**XP_017263313.1 – 78 kDa glucose-regulated protein in Kryptolebias marmoratus**

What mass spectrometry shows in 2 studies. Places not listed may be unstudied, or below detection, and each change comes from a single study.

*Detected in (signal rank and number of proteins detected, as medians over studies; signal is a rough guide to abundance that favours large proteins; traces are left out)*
- liver	#9 of 800 (1 study)
- gonad	#22 of 370 (1 study)
- forebrain	#130 of 1200 (1 study)
- brain	#180 of 810 (1 study)